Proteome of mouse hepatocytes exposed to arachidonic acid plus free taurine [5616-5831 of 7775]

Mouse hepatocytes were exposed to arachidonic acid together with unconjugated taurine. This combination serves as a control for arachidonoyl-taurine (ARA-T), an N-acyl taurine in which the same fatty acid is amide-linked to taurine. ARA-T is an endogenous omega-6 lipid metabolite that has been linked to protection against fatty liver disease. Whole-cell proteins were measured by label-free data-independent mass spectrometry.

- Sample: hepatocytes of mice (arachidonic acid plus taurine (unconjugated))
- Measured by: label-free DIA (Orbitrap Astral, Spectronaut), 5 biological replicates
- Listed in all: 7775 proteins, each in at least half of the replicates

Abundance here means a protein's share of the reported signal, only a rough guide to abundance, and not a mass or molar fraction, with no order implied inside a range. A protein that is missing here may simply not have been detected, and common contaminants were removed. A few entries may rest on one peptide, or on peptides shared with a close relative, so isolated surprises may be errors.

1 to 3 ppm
- Acap2 – Arf-GAP with coiled-coil, ANK repeat and PH domain-containing protein 2
- Acot6 – Acyl-coenzyme A thioesterase 6
- Als2cl – ALS2 C-terminal-like protein
- Anapc2 – Anaphase-promoting complex subunit 2
- Angptl3 – Angiopoietin-related protein 3
- Ap3s2 – AP-3 complex subunit sigma-2
- Ap4s1 – AP-4 complex subunit sigma-1
- Arap1 – Arf-GAP with Rho-GAP domain, ANK repeat and PH domain-containing protein 1
- Arhgef26 – Rho guanine nucleotide exchange factor 26
- Armt1 – Damage-control phosphatase ARMT1
- Ate1 – Arginyl-tRNA--protein transferase 1
- Atp2b4 – Plasma membrane calcium-transporting ATPase 4
- B3galt6 – Beta-1,3-galactosyltransferase 6
- Bcl2l11 – Bcl-2-like protein 11
- Bloc1s1 – Biogenesis of lysosome-related organelles complex 1 subunit 1
- Bloc1s3 – Biogenesis of lysosome-related organelles complex 1 subunit 3
- Bloc1s5 – Biogenesis of lysosome-related organelles complex 1 subunit 5
- Bltp3a – Bridge-like lipid transfer protein family member 3A
- Blzf1 – Golgin-45
- Brd1 – Bromodomain-containing protein 1
- Camlg – Guided entry of tail-anchored proteins factor CAMLG
- Casd1 – N-acetylneuraminate (7)9-O-acetyltransferase
- Cc2d1a – Coiled-coil and C2 domain-containing protein 1A
- Ccl2 – C-C motif chemokine 2
- Cd59a – CD59A glycoprotein
- Cdc34 – Ubiquitin-conjugating enzyme E2 R1
- Cdk10 – Cyclin-dependent kinase 10
- Cdk18 – Cyclin-dependent kinase 18
- Cenatac – Centrosomal AT-AC splicing factor
- Chac2 – Putative glutathione-specific gamma-glutamylcyclotransferase 2
- Chd8 – Chromodomain-helicase-DNA-binding protein 8
- Ciao2a – Cytosolic iron-sulfur assembly component 2A
- Clk1 – Dual specificity protein kinase CLK1
- Cmss1 – Protein CMSS1
- Crbn – Protein cereblon
- Ctps2 – CTP synthase 2
- Custos – Protein CUSTOS
- Cwf19l2 – CWF19-like protein 2
- Dcp1a – mRNA-decapping enzyme 1A
- Dctn5 – Dynactin subunit 5
- Defa20 – Alpha-defensin 20
- Dennd1a – DENN domain-containing protein 1A
- Dgkz – Diacylglycerol kinase zeta
- Dhx35 – RNA helicase
- Dicer1 – Endoribonuclease Dicer
- Dnmt1 – DNA (cytosine-5)-methyltransferase 1
- Dpf3 – Zinc finger protein DPF3
- Dph1 – 2-(3-amino-3-carboxypropyl)histidine synthase subunit 1
- Drap1 – Dr1-associated corepressor
- Dusp22 – Dual specificity protein phosphatase 22
- Dusp28 – Dual specificity phosphatase 28
- Edem2 – ER degradation-enhancing alpha-mannosidase-like protein 2
- Eef1akmt4-Ece2 – EEF1AKMT4-ECE2 readthrough transcript protein
- Ep400 – E1A-binding protein p400
- Epm2a – Laforin
- Fam185a – Protein FAM185A
- Fam234b – Protein FAM234B
- Fgd4 – FYVE, RhoGEF and PH domain-containing protein 4
- Fnbp1l – Formin-binding protein 1-like
- Frmd8 – FERM domain-containing protein 8
- Fryl – FRY like transcription coactivator
- Fsaf1 – 40S small subunit processome assembly factor 1
- Fuca1 – Tissue alpha-L-fucosidase
- Gcgr – Glucagon receptor
- Gdpd1 – Lysophospholipase D GDPD1
- Gigyf1 – GRB10-interacting GYF protein 1
- Gna12 – Guanine nucleotide-binding protein subunit alpha-12
- Gpatch1 – G patch domain-containing protein 1
- Gpatch8 – G patch domain-containing protein 8
- Gstp3 – Glutathione S-transferase
- Gtf2e2 – General transcription factor IIE subunit 2
- Hdac6 – Protein deacetylase HDAC6
- Hemk2 – Methyltransferase HEMK2
- Herc1 – HECT and RLD domain containing E3 ubiquitin protein ligase family member 1
- Homer1 – Homer protein homolog 1
- Hspbp1 – Hsp70-binding protein 1
- Ifit2 – Interferon-induced protein with tetratricopeptide repeats 2
- Ikbke – Inhibitor of nuclear factor kappa-B kinase subunit epsilon
- Il13ra1 – Interleukin-13 receptor subunit alpha-1
- Il6ra – Interleukin-6 receptor subunit alpha
- Inafm2 – InaF motif containing 2
- Ino80 – Chromatin-remodeling ATPase INO80
- Inpp1 – Inositol polyphosphate 1-phosphatase
- Ipo9 – Importin-9
- Itch – E3 ubiquitin-protein ligase Itchy
- Kalrn – Kalirin
- Kat7 – Histone acetyltransferase KAT7
- Kat8 – Histone acetyltransferase KAT8
- Keap1 – Kelch-like ECH-associated protein 1
- Klf13 – Krueppel-like factor 13
- Lad1 – Ladinin-1
- Lsm1 – U6 snRNA-associated Sm-like protein LSm1
- Ly96 – Lymphocyte antigen 96
- Lzic – Protein LZIC
- Map2k7 – Dual specificity mitogen-activated protein kinase kinase 7
- Map4k3 – Mitogen-activated protein kinase kinase kinase kinase 3
- Mau2 – MAU2 chromatid cohesion factor homolog
- Mbtd1 – MBT domain-containing protein 1
- Mcmbp – Mini-chromosome maintenance complex-binding protein
- Mcrip1 – Mapk-regulated corepressor-interacting protein 1
- Mcrip2 – MAPK regulated corepressor interacting protein 2
- Med24 – Mediator of RNA polymerase II transcription subunit 24
- Med27 – Mediator of RNA polymerase II transcription subunit 27
- Mertk – Tyrosine-protein kinase Mer
- Mfsd1 – Lysosomal dipeptide transporter MFSD1
- Mfsd10 – Major facilitator superfamily domain-containing protein 10
- Mfsd5 – Molybdate-anion transporter
- Mier1 – Mesoderm induction early response protein 1
- Mmtag2 – Multiple myeloma tumor-associated protein 2 homolog
- Mrfap1 – MORF4 family-associated protein 1
- Msh2 – DNA mismatch repair protein Msh2
- Msto1 – Protein misato homolog 1
- Mthfd2l – Bifunctional methylenetetrahydrofolate dehydrogenase/cyclohydrolase 2, mitochondrial
- N4bp2l2 – NEDD4-binding protein 2-like 2
- Nav2 – Neuron navigator 2
- Ndrg3 – Protein NDRG3
- Nfkb2 – Nuclear factor NF-kappa-B p100 subunit
- Nfx1 – Transcriptional repressor NF-X1
- Nkap – NF-kappa-B-activating protein
- Nr2f2 – COUP transcription factor 2
- Otud6b – Deubiquitinase OTUD6B
- P06344 – H-2 class II histocompatibility antigen, A-U beta chain
- Pafah1b3 – Platelet-activating factor acetylhydrolase IB subunit alpha1
- Papss1 – Bifunctional 3'-phosphoadenosine 5'-phosphosulfate synthase 1
- Pdrg1 – p53 and DNA damage-regulated protein 1
- Pdss2 – All trans-polyprenyl-diphosphate synthase PDSS2
- Phc2 – Polyhomeotic-like protein 2
- Phf8 – Histone lysine demethylase PHF8
- Phrf1 – PHD and RING finger domain-containing protein 1
- Pip5k1c – Phosphatidylinositol 4-phosphate 5-kinase type-1 gamma
- Pitpnm2 – Membrane-associated phosphatidylinositol transfer protein 2
- Plekho2 – Pleckstrin homology domain-containing family O member 2
- Pnpla2 – Patatin-like phospholipase domain-containing protein 2
- Pphln1 – Periphilin-1
- Ppp2r1b – Serine/threonine-protein phosphatase 2A 65 kDa regulatory subunit A beta isoform
- Prkci – Protein kinase C iota type
- Prkrip1 – PRKR-interacting protein 1
- Ptrh1 – Probable peptidyl-tRNA hydrolase
- Q9D937 – Uncharacterized protein C11orf98 homolog
- Qrich1 – Transcriptional regulator QRICH1
- Rasa3 – Ras GTPase-activating protein 3
- Rassf8 – Ras association domain-containing protein 8
- Rbm45 – RNA-binding protein 45
- Recql5 – ATP-dependent DNA helicase Q5
- Reep4 – Receptor expression-enhancing protein 4
- Rfc1 – Replication factor C subunit 1
- Rhbdf2 – Inactive rhomboid protein 2
- Rictor – Rapamycin-insensitive companion of mTOR
- Rimoc1 – RAB7A-interacting MON1-CCZ1 complex subunit 1
- Rnd1 – Rho-related GTP-binding protein Rho6
- Rpp40 – Ribonuclease P protein subunit p40
- Rrp36 – Ribosomal RNA processing protein 36 homolog
- Rwdd1 – RWD domain-containing protein 1
- S100a1 – Protein S100-A1
- Sap30l – Histone deacetylase complex subunit SAP30L
- Scamp4 – Secretory carrier-associated membrane protein 4
- Serpinb1a – Leukocyte elastase inhibitor A
- Shb – SH2 domain-containing adapter protein B
- Shprh – E3 ubiquitin-protein ligase SHPRH
- Shroom1 – Protein Shroom1
- Sik3 – Serine/threonine-protein kinase SIK3
- Slc12a9 – Solute carrier family 12 member 9
- Slc26a11 – Sodium-independent sulfate anion transporter
- Slc28a1/Slc28a2 – Sodium/nucleoside cotransporter 1
- Slc2a8 – Solute carrier family 2, facilitated glucose transporter member 8
- Slc9a1 – Sodium/hydrogen exchanger 1
- Snx17 – Sorting nexin-17
- Snx33 – Sorting nexin-33
- Soat1 – Sterol O-acyltransferase 1
- Sp3 – Transcription factor Sp3
- Suz12 – Polycomb protein Suz12
- Synpo – Synaptopodin
- Syt1 – Synaptotagmin-1
- Taf3 – Transcription initiation factor TFIID subunit 3
- Tafazzin – Tafazzin
- Tifa – TRAF-interacting protein with FHA domain-containing protein A
- Tle1 – Transducin-like enhancer protein 1
- Tm2d2 – TM2 domain-containing protein 2
- Tma7 – Translation machinery-associated protein 7
- Tmem123 – Porimin
- Tmem222 – Transmembrane protein 222
- Tmem42 – Transmembrane protein 42
- Tmprss13 – Transmembrane protease serine 13
- Tnfrsf1b – Tumor necrosis factor receptor superfamily member 1B
- Tp53bp1 – TP53-binding protein 1
- Trim12c – Tripartite motif-containing protein 5
- Trit1 – tRNA dimethylallyltransferase
- Trmt61a – tRNA (adenine(58)-N(1))-methyltransferase catalytic subunit TRMT61A
- Tsc2 – Tuberin
- Tut1 – Speckle targeted PIP5K1A-regulated poly(A) polymerase
- Txlng – Gamma-taxilin
- Txndc9 – Thioredoxin domain-containing protein 9
- Txnl4a – Thioredoxin-like protein 4A
- Uaca – Uveal autoantigen with coiled-coil domains and ankyrin repeats
- Ubap1 – Ubiquitin-associated protein 1
- Ubap2 – Ubiquitin-associated protein 2
- Ubl3 – Ubiquitin-like protein 3
- Ubn2 – Ubinuclein-2
- Ubqln4 – Ubiquilin-4
- Uhrf2 – E3 ubiquitin-protein ligase UHRF2
- Uqcc6 – Ubiquinol-cytochrome c reductase complex assembly factor 6
- Utp25 – U3 small nucleolar RNA-associated protein 25 homolog
- Vps37b – Vacuolar protein sorting-associated protein 37B
- Vps52 – Vacuolar protein sorting-associated protein 52 homolog
- Wac – WW domain-containing adapter protein with coiled-coil
- Wdr59 – GATOR2 complex protein WDR59
- Wnk1 – Serine/threonine-protein kinase WNK1
- Xpo4 – Exportin-4
- Yrdc – Threonylcarbamoyl-AMP synthase
- Zbtb7b – Zinc finger and BTB domain-containing protein 7B
- Zfand1 – AN1-type zinc finger protein 1
- Zfp91 – E3 ubiquitin-protein ligase ZFP91
- Zfyve27 – Protrudin
- Znf318 – Zinc finger protein 318
- Znf524 – Zinc finger protein 524
- Znf830 – Zinc finger protein 830